CD630_03920 – Radical SAM-family protein in Clostridioides difficile

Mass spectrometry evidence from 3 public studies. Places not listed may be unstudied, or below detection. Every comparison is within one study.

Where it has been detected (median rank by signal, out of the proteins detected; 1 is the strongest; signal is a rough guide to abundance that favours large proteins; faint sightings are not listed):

  cultured cells  no. 240 of 1600 (3 studies, 100 to 540)
  cultured cells (Clostridioides difficile with Agathobacter rectalis)  no. 410 of 1700 (1 study)

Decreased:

  co-culture with Agathobacter rectalis vs mono-culture — Clostridioides difficile 630 grown anaerobically in mGAM medium — 1.8x (n=4)